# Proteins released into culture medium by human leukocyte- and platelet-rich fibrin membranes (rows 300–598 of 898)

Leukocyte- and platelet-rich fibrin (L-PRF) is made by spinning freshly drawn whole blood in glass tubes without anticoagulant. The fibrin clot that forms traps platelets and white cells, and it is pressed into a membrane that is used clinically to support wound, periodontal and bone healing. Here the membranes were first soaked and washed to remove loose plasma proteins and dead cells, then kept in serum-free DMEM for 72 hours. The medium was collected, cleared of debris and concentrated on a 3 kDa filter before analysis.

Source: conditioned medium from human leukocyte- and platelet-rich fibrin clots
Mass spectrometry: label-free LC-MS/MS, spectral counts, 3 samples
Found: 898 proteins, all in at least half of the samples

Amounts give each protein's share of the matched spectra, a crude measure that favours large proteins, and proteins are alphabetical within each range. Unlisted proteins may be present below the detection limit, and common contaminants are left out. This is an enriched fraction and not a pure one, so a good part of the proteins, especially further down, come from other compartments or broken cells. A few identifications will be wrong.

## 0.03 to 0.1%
symbol,protein_name,usual_location
ACTR2,Actin-related protein 2,cytoplasm and cytoskeleton
AHNAK,Neuroblast differentiation-associated protein AHNAK,nucleus
ALAD,Delta-aminolevulinic acid dehydratase,cytoplasm and cytosol
APOL1,Apolipoprotein L1,secreted
APP,Amyloid-beta precursor protein,cell membrane and membrane
ARF1,ADP-ribosylation factor 1,Golgi and synapse
BASP1,Brain acid soluble protein 1,cell membrane and cell projection
C11orf54,Ester hydrolase C11orf54,nucleus and cytoplasm
C1QA,Complement C1q subcomponent subunit A,secreted and cell surface
C1QC,Complement C1q subcomponent subunit C,secreted and cell surface
C4BPB,C4b-binding protein beta chain,secreted
CA13,Carbonic anhydrase 13,
CAB39,Calcium-binding protein 39,cytoplasm
CAMP,Cathelicidin antimicrobial peptide,secreted and vesicle
CANX,Calnexin,endoplasmic reticulum and mitochondrion
CAVIN2,Caveolae-associated protein 2,cytoplasm and cytosol
CD109,CD109 antigen,cell membrane
CD36,Platelet glycoprotein 4,cell membrane and membrane raft
CD84,SLAM family member 5,cell membrane
CDA,Cytidine deaminase,
CFP,Properdin,secreted
CHIT1,Chitotriosidase-1,secreted and lysosome
CLC,Galectin-10,cytoplasm and cytosol
CLEC1B,C-type lectin domain family 1 member B,membrane
CLEC3B,Tetranectin,secreted
CLIC1,Chloride intracellular channel protein 1,nucleus and cytoplasm
CLINT1,Clathrin interactor 1,cytoplasm and perinuclear region
COPB2,Coatomer subunit beta',cytoplasm and cytosol
COPE,Coatomer subunit epsilon,cytoplasm and Golgi
CPB2,Carboxypeptidase B2,secreted
CPN1,Carboxypeptidase N catalytic chain,secreted and extracellular space
CST3,Cystatin-C,secreted
CTSD,Cathepsin D,lysosome and melanosome
CTSG,Cathepsin G,cell membrane and cytoplasmic granule
CTTN,Src substrate cortactin,cytoplasm and cytoskeleton
CYCS,Cytochrome c,mitochondrion
DDT,D-dopachrome decarboxylase,cytoplasm
EEF2,Elongation factor 2,cytoplasm and nucleus
EIF5A,Eukaryotic translation initiation factor 5A-1,cytoplasm and nucleus
F11R,Junctional adhesion molecule A,cell junction and tight junction
F12,Coagulation factor XII,secreted
FHL1,Four and a half LIM domains protein 1,cytoplasm and nucleus
FKBP2,Peptidyl-prolyl cis-trans isomerase FKBP2,endoplasmic reticulum
G6PD,Glucose-6-phosphate 1-dehydrogenase,cytoplasm and cytosol
GP6,Platelet glycoprotein VI,cell membrane
GPLD1,Phosphatidylinositol-glycan-specific phospholipase D,secreted
H1-4,Histone H1.4,nucleus and chromosome
HAPLN1,Hyaluronan and proteoglycan link protein 1,secreted and extracellular space
HSP90AB1,Heat shock protein HSP 90-beta,cytoplasm and melanosome
HYOU1,Hypoxia up-regulated protein 1,endoplasmic reticulum
IGHV3-43D,Immunoglobulin heavy variable 3-43D,secreted and cell membrane
IGHV4-34,Immunoglobulin heavy variable 4-34,secreted and cell membrane
IGHV6-1,Immunoglobulin heavy variable 6-1,secreted and cell membrane
IGKV3-20,Immunoglobulin kappa variable 3-20,secreted and cell membrane
IGLV3-25,Immunoglobulin lambda variable 3-25,secreted and cell membrane
IQGAP2,Ras GTPase-activating-like protein IQGAP2,
ITGA6,Integrin alpha-6,cell membrane
ITGB2,Integrin beta-2,cell membrane and membrane raft
LGALS1,Galectin-1,secreted and extracellular space
LGALS3BP,Galectin-3-binding protein,secreted and extracellular space
LMAN2,Vesicular integral-membrane protein VIP36,endoplasmic reticulum and Golgi
LSP1,Lymphocyte-specific protein 1,cell membrane
LUM,Lumican,secreted and extracellular space
LYZ,Lysozyme C,secreted
MACROH2A1,Core histone macro-H2A.1,nucleus and chromosome
MAPRE2,Microtubule-associated protein RP/EB family member 2,cytoplasm and cytoskeleton
MYDGF,Myeloid-derived growth factor,secreted and endoplasmic reticulum
MYLK,"Myosin light chain kinase, smooth muscle",cytoplasm and cell projection
NCK2,Cytoplasmic protein NCK2,cytoplasm and endoplasmic reticulum
NID2,Nidogen-2,secreted and extracellular space
NME2,Nucleoside diphosphate kinase B,cytoplasm and cell projection
NPC2,NPC intracellular cholesterol transporter 2,secreted and endoplasmic reticulum
NUTF2,Nuclear transport factor 2,cytoplasm and cytosol
OLFM4,Olfactomedin-4,secreted and extracellular space
PAFAH1B1,Platelet-activating factor acetylhydrolase IB subunit beta,cytoplasm and cytoskeleton
PITPNB,Phosphatidylinositol transfer protein beta isoform,Golgi and endoplasmic reticulum
POSTN,Periostin,Golgi and secreted
PPM1A,Protein phosphatase 1A,nucleus and cytoplasm
PRDX3,"Thioredoxin-dependent peroxide reductase, mitochondrial",mitochondrion and cytoplasm
PRTN3,Myeloblastin,cytoplasmic granule and secreted
PSMA2,Proteasome subunit alpha type-2,cytoplasm and nucleus
PSMA3,Proteasome subunit alpha type-3,cytoplasm and nucleus
PSMA5,Proteasome subunit alpha type-5,cytoplasm and nucleus
PSMA6,Proteasome subunit alpha type-6,cytoplasm and nucleus
PSMA7,Proteasome subunit alpha type-7,cytoplasm and nucleus
PSME1,Proteasome activator complex subunit 1,
PTPN6,Tyrosine-protein phosphatase non-receptor type 6,cytoplasm and nucleus
PTPRC,Receptor-type tyrosine-protein phosphatase C,cell membrane and membrane raft
PYCARD,Apoptosis-associated speck-like protein containing a CARD,cytoplasm and inflammasome
RAB27B,Ras-related protein Rab-27B,membrane and late endosome
RGS10,Regulator of G-protein signaling 10,cytoplasm and cytosol
RP2,Protein XRP2,cell membrane and cell projection
S100A6,Protein S100-A6,nucleus and cytoplasm
S100P,Protein S100-P,nucleus and cytoplasm
SAA4,Serum amyloid A-4 protein,secreted
SERPINA4,Kallistatin,secreted
SERPINA6,Corticosteroid-binding globulin,secreted
SERPINB6,Serpin B6,cytoplasm
SERPINB9,Serpin B9,cytoplasm
SERPINE1,Plasminogen activator inhibitor 1,secreted
SKP1,S-phase kinase-associated protein 1,
STOM,Stomatin,cell membrane and cytoplasm
STX7,Syntaxin-7,early endosome membrane
TIMP2,Metalloproteinase inhibitor 2,secreted
TREML1,Trem-like transcript 1 protein,cell membrane and cytoplasm
TUBA4A,Tubulin alpha-4A chain,cytoplasm and cytoskeleton
TUBB1,Tubulin beta-1 chain,cytoplasm and cytoskeleton
UBE2N,Ubiquitin-conjugating enzyme E2 N,nucleus and cytoplasm
UBE2V1,Ubiquitin-conjugating enzyme E2 variant 1,nucleus
USP14,Ubiquitin carboxyl-terminal hydrolase 14,cytoplasm and cell membrane
WBP2,WW domain-binding protein 2,cytoplasm and nucleus
YWHAG,14-3-3 protein gamma,cytoplasm and cytosol

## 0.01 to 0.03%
gene_name,protein_name,usual_location
ABHD14B,Putative protein-lysine deacylase ABHD14B,cytoplasm and nucleus
ACYP1,Acylphosphatase-1,
AKR1B1,Aldo-keto reductase family 1 member B1,cytoplasm
ANXA11,Annexin A11,cytoplasm and melanosome
ANXA3,Annexin A3,
ANXA6,Annexin A6,cytoplasm and melanosome
AP2A1,AP-2 complex subunit alpha-1,cell membrane and membrane
APCS,Serum amyloid P-component,secreted
APEH,Acylamino-acid-releasing enzyme,cytoplasm
APLP2,Amyloid beta precursor like protein 2,cell membrane and nucleus
APOC2,Apolipoprotein C-II,secreted
APOC3,Apolipoprotein C-III,secreted
APOF,Apolipoprotein F,secreted
ARCN1,Coatomer subunit delta,cytoplasm and Golgi
ARHGAP1,Rho GTPase-activating protein 1,cytoplasm
ARPC1B,Actin-related protein 2/3 complex subunit 1B,cytoplasm and cytoskeleton
ARPC3,Actin-related protein 2/3 complex subunit 3,cytoplasm and cytoskeleton
ARPC4,Actin-related protein 2/3 complex subunit 4,cytoplasm and cytoskeleton
ARPC5,Actin-related protein 2/3 complex subunit 5,cytoplasm and cytoskeleton
BCHE,Cholinesterase,secreted
BID,BH3-interacting domain death agonist,cytoplasm and mitochondrion
BPI,Bactericidal permeability-increasing protein,secreted and cytoplasmic granule membrane
BPNT1,"3'(2'),5'-bisphosphate nucleotidase 1",
C4A,Complement C4-A,secreted and synapse
CACYBP,Calcyclin-binding protein,nucleus and cytoplasm
CAPNS1,Calpain small subunit 1,cytoplasm and cell membrane
CAPZA2,F-actin-capping protein subunit alpha-2,
CAST,Calpastatin,
CBR1,Carbonyl reductase [NADPH] 1,cytoplasm
CCS,Copper chaperone for superoxide dismutase,cytoplasm
CD14,Monocyte differentiation antigen CD14,cell membrane and secreted
CD44,CD44 antigen,cell membrane and cell projection
CD69,Early activation antigen CD69,cell membrane
CD9,CD9 antigen,cell membrane and membrane
CDC42,Cell division control protein 42 homolog,cell membrane and cytoplasm
CFD,Complement factor D,secreted
CLTC,Clathrin heavy chain 1,cytoplasmic vesicle membrane and membrane
CNDP1,Beta-Ala-His dipeptidase,secreted
CNDP2,Cytosolic non-specific dipeptidase,cytoplasm
CNPY2,Protein canopy homolog 2,endoplasmic reticulum
COLEC10,Collectin-10,secreted and Golgi
COLEC11,Collectin-11,secreted
CPPED1,Serine/threonine-protein phosphatase CPPED1,cytoplasm
CRISP3,Cysteine-rich secretory protein 3,secreted
CTSB,Cathepsin B,lysosome and melanosome
CXCL8,Interleukin-8,secreted
DCTN2,Dynactin subunit 2,cytoplasm and cytoskeleton
DDB1,DNA damage-binding protein 1,cytoplasm and nucleus
DEFA3,Neutrophil defensin 3,secreted
DIAPH1,Protein diaphanous homolog 1,cell membrane and cell projection
DNAJB6,DnaJ homolog subfamily B member 6,cytoplasm and perinuclear region
DPP3,Dipeptidyl peptidase 3,cytoplasm and cytosol
DPYSL2,Dihydropyrimidinase-related protein 2,cytoplasm and cytosol
EFHD2,EF-hand domain-containing protein D2,membrane raft
EFNB1,Ephrin-B1,cell membrane and membrane raft
EIF4B,Eukaryotic translation initiation factor 4B,
EIF4G1,Eukaryotic translation initiation factor 4 gamma 1,cytoplasm and nucleus
EIF4G2,Eukaryotic translation initiation factor 4 gamma 2,
ENSA,Alpha-endosulfine,cytoplasm
ERP29,Endoplasmic reticulum resident protein 29,endoplasmic reticulum and melanosome
ERP44,Endoplasmic reticulum resident protein 44,endoplasmic reticulum
F10,Coagulation factor X,secreted
FAH,Fumarylacetoacetase,
FBLN5,Fibulin-5,secreted and extracellular space
FBP1,"Fructose-1,6-bisphosphatase 1",
FCGR3B,Low affinity immunoglobulin gamma Fc region receptor III-B,cell membrane and secreted
FCN3,Ficolin-3,secreted
FETUB,Fetuin-B,secreted
FSTL1,Follistatin-related protein 1,secreted
FYB1,FYN-binding protein 1,cytoplasm and nucleus
GCA,Grancalcin,cytoplasm and cytoplasmic granule membrane
GDI1,Rab GDP dissociation inhibitor alpha,cytoplasm and Golgi
GGCT,Gamma-glutamylcyclotransferase,
GGH,Gamma-glutamyl hydrolase,secreted and extracellular space
GLO1,Lactoylglutathione lyase,
GLRX,Glutaredoxin-1,cytoplasm
GMFG,Glia maturation factor gamma,
GNB1,Guanine nucleotide-binding protein G(I)/G(S)/G(T) subunit beta-1,
GPX3,Glutathione peroxidase 3,secreted
H2AC4/H2AC1,Histone H2A type 1-B/E,nucleus and chromosome
HABP2,Factor VII-activating protease,secreted
HAGH,"Hydroxyacylglutathione hydrolase, mitochondrial",mitochondrion and cytoplasm
HBG2,Hemoglobin subunit gamma-2,
HDGF,Hepatoma-derived growth factor,nucleus and cytoplasm
HDHD2,Haloacid dehalogenase-like hydrolase domain-containing protein 2,
HGFAC,Hepatocyte growth factor activator serine protease,secreted
HK3,Hexokinase-3,
HLA-A,"HLA class I histocompatibility antigen, A alpha chain",cell membrane and endoplasmic reticulum
HNRNPA2B1,Heterogeneous nuclear ribonucleoproteins A2/B1,nucleus and nucleoplasm
HPCAL1,Hippocalcin-like protein 1,membrane
HPRT1,Hypoxanthine-guanine phosphoribosyltransferase,cytoplasm
HSPA4,Heat shock 70 kDa protein 4,cytoplasm
ICAM2,Intercellular adhesion molecule 2,membrane and cell projection
IGHV1-69D/IGHV1-69,Immunoglobulin heavy variable 1-69D,secreted and cell membrane
IGHV3-15,Immunoglobulin heavy variable 3-15,secreted and cell membrane
IGHV3-49,Immunoglobulin heavy variable 3-49,secreted and cell membrane
IGHV3-7,Immunoglobulin heavy variable 3-7,secreted and cell membrane
IGHV3-72,Immunoglobulin heavy variable 3-72,secreted and cell membrane
IGHV5-10-1,Immunoglobulin heavy variable 5-10-1,secreted and cell membrane
IGKV1-6,Immunoglobulin kappa variable 1-6,secreted and cell membrane
IGKV2D-24,Probable non-functional immunoglobulin kappa variable 2D-24,secreted and cell membrane
IGKV2D-30,Immunoglobulin kappa variable 2D-30,secreted and cell membrane
IGKV4-1,Immunoglobulin kappa variable 4-1,secreted and cell membrane
IGLV1-40,Immunoglobulin lambda variable 1-40,secreted and cell membrane
IGLV1-47,Immunoglobulin lambda variable 1-47,secreted and cell membrane
IGLV1-51,Immunoglobulin lambda variable 1-51,secreted and cell membrane
IGLV2-14,Immunoglobulin lambda variable 2-14,secreted and cell membrane
IGLV7-46,Immunoglobulin lambda variable 7-46,secreted and cell membrane
ILK,Scaffold protein ILK,cell junction and focal adhesion
INF2,Inverted formin-2,cytoplasm and perinuclear region
KIF2A,Kinesin-like protein KIF2A,cytoplasm and cytoskeleton
KIF5B,Kinesin-1 heavy chain,cytoplasm and cytoskeleton
KPNB1,Importin subunit beta-1,cytoplasm and nucleus
LAMB1,Laminin subunit beta-1,secreted and extracellular space
LAMC1,Laminin subunit gamma-1,secreted and extracellular space
LASP1,LIM and SH3 domain protein 1,cytoplasm and cell cortex
LGALS3,Galectin-3,cytoplasm and nucleus
LGALSL,Galectin-related protein,
LMAN1,Protein ERGIC-53,endoplasmic reticulum and Golgi
LMNA,Prelamin-A/C,nucleus and nucleoplasm
LRRFIP2,Leucine-rich repeat flightless-interacting protein 2,
LY6G6F,Lymphocyte antigen 6 complex locus protein G6f,cell membrane
LZIC,Protein LZIC,
MBL2,Mannose-binding protein C,secreted
MESD,LRP chaperone MESD,endoplasmic reticulum
MNDA,Myeloid cell nuclear differentiation antigen,nucleus and cytoplasm
MPST,3-mercaptopyruvate sulfurtransferase,cytoplasm and mitochondrion
MTPN,Myotrophin,cytoplasm and nucleus
MYL9,Myosin regulatory light polypeptide 9,cytoplasm and cytoskeleton
NCL,Nucleolin,nucleus and nucleolus
NENF,Neudesin,secreted and extracellular space
NEXN,Nexilin,cytoplasm and cytoskeleton
NHERF1,Na(+)/H(+) exchange regulatory cofactor NHE-RF1,cytoplasm and apical cell membrane
NPEPPS,Puromycin-sensitive aminopeptidase,cytoplasm and cytosol
OTUB1,Ubiquitin thioesterase OTUB1,cytoplasm
P0DOX6,Immunoglobulin mu heavy chain,secreted and cell membrane
PABPC1,Polyadenylate-binding protein 1,cytoplasm and stress granule
PCBP1,Poly(rC)-binding protein 1,nucleus and cytoplasm
PCMT1,Protein-L-isoaspartate(D-aspartate) O-methyltransferase,cytoplasm and cytosol
PCOLCE,Procollagen C-endopeptidase enhancer 1,secreted
PDCD6IP,Programmed cell death 6-interacting protein,cytoplasm and cytosol
PDIA4,Protein disulfide-isomerase A4,endoplasmic reticulum and melanosome
PDLIM5,PDZ and LIM domain protein 5,postsynaptic density and presynapse
PEAR1,Platelet endothelial aggregation receptor 1,cell membrane and cell projection
PGLYRP1,Peptidoglycan recognition protein 1,secreted and cytoplasmic granule
PGM1,Phosphoglucomutase-1,cytoplasm
PIGR,Polymeric immunoglobulin receptor,cell membrane and secreted
PLBD1,Phospholipase B-like 1,lysosome
PLIN3,Perilipin-3,lipid droplet and endosome membrane
PLXNA4,Plexin-A4,cell membrane
PPP3R1,Calcineurin subunit B type 1,cytoplasm and cytosol
PRDX5,"Peroxiredoxin-5, mitochondrial",mitochondrion and cytoplasm
PRKAR1A,cAMP-dependent protein kinase type I-alpha regulatory subunit,cell membrane
PSMB1,Proteasome subunit beta type-1,cytoplasm and nucleus
PSMB2,Proteasome subunit beta type-2,cytoplasm and nucleus
PSME2,Proteasome activator complex subunit 2,
PTBP1,Polypyrimidine tract-binding protein 1,nucleus
PTK2,Focal adhesion kinase 1,cell junction and focal adhesion
PTPRJ,Receptor-type tyrosine-protein phosphatase eta,cell membrane and cell projection
QSOX1,Sulfhydryl oxidase 1,Golgi and secreted
RAB1B,Ras-related protein Rab-1B,cytoplasm and membrane
RAB7A,Ras-related protein Rab-7a,cytoplasmic vesicle and phagosome membrane
RASGRP2,RAS guanyl-releasing protein 2,cytoplasm and cytosol
RETN,Resistin,secreted
RNASET2,Ribonuclease T2,secreted and lysosome
RNH1,Ribonuclease inhibitor,cytoplasm and nucleus
RPLP2,Large ribosomal subunit protein P2,
SELENOP,Selenoprotein P,secreted
SELL,L-selectin,cell membrane
SERPINA10,Protein Z-dependent protease inhibitor,secreted
SPTA1,"Spectrin alpha chain, erythrocytic 1",cytoplasm and cytoskeleton
SRC,Proto-oncogene tyrosine-protein kinase Src,cell membrane and mitochondrion
SRI,Sorcin,cytoplasm and sarcoplasmic reticulum membrane
STXBP2,Syntaxin-binding protein 2,
SUSD1,Sushi domain-containing protein 1,membrane
TPD52L2,Tumor protein D54,
TPT1,Translationally-controlled tumor protein,cytoplasm
TXNDC17,Thioredoxin domain-containing protein 17,cytoplasm
TXNL1,Thioredoxin-like protein 1,cytoplasm and nucleus
TXNRD1,"Thioredoxin reductase 1, cytoplasmic",cytoplasm and nucleus
TYMP,Thymidine phosphorylase,
UBE2I,SUMO-conjugating enzyme UBC9,nucleus and cytoplasm
UFC1,Ubiquitin-fold modifier-conjugating enzyme 1,
UGP2,UTP--glucose-1-phosphate uridylyltransferase,cytoplasm
USP15,Ubiquitin carboxyl-terminal hydrolase 15,cytoplasm and nucleus
YWHAH,14-3-3 protein eta,
YWHAQ,14-3-3 protein theta,cytoplasm